## Kank2 – KN motif and ankyrin repeat domain-containing protein 2 in Rattus norvegicus

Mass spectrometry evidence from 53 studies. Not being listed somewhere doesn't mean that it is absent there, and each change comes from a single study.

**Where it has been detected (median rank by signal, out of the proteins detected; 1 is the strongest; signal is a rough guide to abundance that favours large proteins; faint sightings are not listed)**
- cardiomyocyte-neuron co-culture [#460 of 2500 (1 study)]
- atrial cardiomyocytes [#770 of 4400 (1 study)]
- lung [#890 of 5100 (3 studies, 780 to 1200)]
- heart ventricle [#620 of 2100 (1 study)]
- colon [#570 of 1800 (1 study)]
- heart left ventricle [#790 of 3300 (4 studies, 400 to 1400)]
- bone marrow mesenchymal stromal cells [#1400 of 7300 (1 study)]
- Sertoli cells [#1100 of 4400 (1 study)]
- right ventricle [#1200 of 5300 (1 study)]
- left atrium [#1200 of 5600 (1 study)]
- heart [#1000 of 4000 (11 studies, middle half 780 to 1300)]
- right atrium [#1300 of 5700 (1 study)]
- left ventricle [#1300 of 5400 (1 study)]
- cardiomyocytes [#1200 of 4000 (3 studies, 460 to 1200)]
- astrocytes [#1500 of 3700 (1 study)]
- cardiac fibroblasts [#1300 of 2800 (1 study)]
- spleen [#1300 of 2600 (1 study)]
- trigeminal ganglion [#1700 of 4800 (1 study)]
- lateral septum [#1700 of 3800 (1 study)]
- primitive heart tube [#2300 of 7100 (1 study)]
- liver [#1700 of 4100 (5 studies, 1000 to 2200)]
- glomerulus [#2300 of 6200 (1 study)]
- ovary [#1600 of 2400 (1 study)]
- kidney [#2900 of 7300 (3 studies, 2500 to 3500)]
- neurointermediate lobe of pituitary [#3200 of 7400 (2 studies, 3100 to 3300)]
- skeletal muscle [#2200 of 3400 (1 study)]
- R28 cells [#2600 of 4200 (1 study)]
- prostate [#2600 of 3900 (1 study)]
- kidney tubules [#3300 of 5900 (1 study)]
- frontal cortex [#3500 of 6700 (1 study)]
- spinal cord [#3500 of 6200 (3 studies, 2900 to 4700)]
- heart primordium [#3800 of 7200 (1 study)]
- submandibular gland [#3100 of 4700 (1 study)]
- hippocampus [#4300 of 8500 (2 studies, 3600 to 5000)]

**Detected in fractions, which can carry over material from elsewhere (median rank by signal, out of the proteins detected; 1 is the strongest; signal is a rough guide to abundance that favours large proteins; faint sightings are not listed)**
- L6 myoblasts, membranes [#1100 of 6200 (1 study)]

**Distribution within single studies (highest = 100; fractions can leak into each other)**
- lung 100, heart 56, spleen 38, liver 14, down to testis 10
- lung 100, skeletal muscle 35, kidney 19, testis 13
- fractions of INS-1E cells: nucleus 100, whole 16, cytoplasm 16, membranes 14

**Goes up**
- membrane-enriched fraction of rat L6 myoblast cell line differentiated into myotubes; 7-day myotubes vs undifferentiated myoblasts: 1.4-fold (n=3)

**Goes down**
- angiotumoroids of primary rat breast tumor cells co-cultured with adipose-derived microvascular fragments in low-attachment culture vs spheroids of rat adipose-derived microvascular fragments grown in low-attachment culture; angiotumoroid (tumor cells plus microvascular fragments) vs microvascular fragment spheroid: 3.6-fold (n=4)

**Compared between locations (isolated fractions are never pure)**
- Rattus norvegicus INS-1E cells; nucleus vs total lysate: 6-fold higher (n=3)
- Rattus norvegicus; kidney vs lung: 6.9-fold lower (n=8, technical repeats)
- Rattus norvegicus; tubules vs glomeruli, after ex vivo perifusion: 2.1-fold lower (n=3)
- Rattus norvegicus; lung vs kidney: 4.8-fold higher (n=4)
- Rattus norvegicus; skeletal muscle vs heart: 5.7-fold lower (n=8, technical repeats)
- Rattus norvegicus; leg muscle vs kidney: 2-fold higher (n=4)

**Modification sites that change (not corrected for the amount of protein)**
- S174 phosphorylation (D3ZD05): differentiated rat L6 myotubes; hyperosmotic stress vs untreated: 2.6-fold lower (n=3)
- S246 phosphorylation (D3ZD05): differentiated rat L6 myotubes; hyperosmotic stress vs untreated: 3.7-fold lower (n=3)
- S248 phosphorylation (D3ZD05): differentiated rat L6 myotubes; hyperosmotic stress vs untreated: 3.7-fold lower (n=3)
- S358 phosphorylation (D3ZD05): differentiated rat L6 myotubes; thapsigargin vs untreated: 1.9-fold higher (n=4)
- S561 phosphorylation (D3ZD05): differentiated rat L6 myotubes; aripiprazole vs untreated: 1.7-fold lower (n=4)
- S561 phosphorylation (D3ZD05): differentiated rat L6 myotubes; thapsigargin vs untreated: 1.7-fold higher (n=4)
- T158 phosphorylation (D3ZD05): differentiated rat L6 myotubes; thapsigargin vs untreated: 2.6-fold lower (n=4)
- T178 phosphorylation (D3ZD05): differentiated rat L6 myotubes; hyperosmotic stress vs untreated: 2.5-fold lower (n=3)